Title: Arabidopsis thaliana STP7, Sugar transport protein 7

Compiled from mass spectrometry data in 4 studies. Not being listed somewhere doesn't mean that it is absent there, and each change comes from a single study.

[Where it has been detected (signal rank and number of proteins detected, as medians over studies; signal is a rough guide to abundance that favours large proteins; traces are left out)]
root	#4300 of 7300 (2 studies, 3900 to 4600)

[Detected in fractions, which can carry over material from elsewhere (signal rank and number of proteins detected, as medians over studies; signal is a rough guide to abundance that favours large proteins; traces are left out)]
root, plasma membrane	#960 of 4800 (1 study)

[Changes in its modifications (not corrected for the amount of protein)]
K509 ubiquitination (K-ε-GG) (O04249): dexamethasone (10 µM, 6 h, VND7 induction) vs mock, in VND7-VP16-GR line [10-day-old Arabidopsis thaliana seedlings]: quantified only in VND7 mock (n=4)